# AAA_14 domain-containing protein (BT_1746) in Bacteroides thetaiotaomicron

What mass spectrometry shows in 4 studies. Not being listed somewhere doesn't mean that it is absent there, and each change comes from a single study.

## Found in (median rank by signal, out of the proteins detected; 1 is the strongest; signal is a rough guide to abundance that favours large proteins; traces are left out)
• cultured cells | no. 960 of 2000 (3 studies, 940 to 1100)
• cultured cells (Bacteroides thetaiotaomicron with Agathobacter rectalis) | no. 1300 of 2000 (1 study)

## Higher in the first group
• Bacteroides thetaiotaomicron VPI-5482 cultures in minimal medium; egg-white protein vs glucose as sole carbon source: 3.4× (n=3)
• Bacteroides thetaiotaomicron VPI-5482 cultures in minimal medium; mucin vs glucose as sole carbon source: 4.1× (n=3)
• Bacteroides thetaiotaomicron VPI-5482 cultures in minimal medium; soy protein vs glucose as sole carbon source: 2.9× (n=3)
• Bacteroides thetaiotaomicron VPI-5482 cultures in minimal medium; yeast protein vs glucose as sole carbon source: 2.5× (n=3)